# Proteins crosslinked to polyadenylated RNA in Drosophila melanogaster embryos at 1-2 h versus 0-1 h after egg laying

Embryos were collected in hourly windows after egg laying, fixed with formaldehyde to crosslink proteins to RNA, and lysed under denaturing conditions. Polyadenylated RNA was pulled down on oligo-dT beads under stringent washes, and the co-purified proteins were identified by label-free mass spectrometry. These first hours span the maternal-to-zygotic transition, when maternally supplied mRNAs and some maternal proteins are cleared and the zygotic genome begins to be transcribed.

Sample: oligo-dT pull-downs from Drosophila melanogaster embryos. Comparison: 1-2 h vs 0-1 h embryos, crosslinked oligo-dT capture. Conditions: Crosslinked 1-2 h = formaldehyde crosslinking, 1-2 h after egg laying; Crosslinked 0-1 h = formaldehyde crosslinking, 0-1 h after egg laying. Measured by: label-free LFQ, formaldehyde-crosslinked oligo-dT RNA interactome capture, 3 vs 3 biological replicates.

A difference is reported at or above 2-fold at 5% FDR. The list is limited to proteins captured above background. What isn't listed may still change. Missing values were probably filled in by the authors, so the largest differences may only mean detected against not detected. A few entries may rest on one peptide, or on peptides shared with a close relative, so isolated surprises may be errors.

Of 1782 proteins tested, 7 were higher and 10 lower in “Crosslinked 1-2 h” than in “Crosslinked 0-1 h”.

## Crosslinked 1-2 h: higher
Nlp: 3.6×; Rcd1: 3.2×; Top1: 2.7×; CG17931 (Putative SERF-like protein): 2.5×; qkr58E-2: 2.1×; Df31: 2.1×; D1: 2.1×.

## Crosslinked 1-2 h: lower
CG17018: 22×; yl: 4.4×; me31B: 3.5×; cup: 3.4×; tyf: 2.7×; eIF-4E: 2.5×; Ufd1-like: 2.4×; wisp: 2.2×; muskelin: 2×; BicC: 2×.

Lower capture at 1-2 h involves maternal translational regulators such as Me31B, Cup, Tyf, eIF-4E, BicC and Wisp, together with the yolk receptor Yolkless. Because the amount captured depends on how much of a protein is present as well as on its RNA binding, these drops may partly reflect protein clearance during the maternal-to-zygotic transition.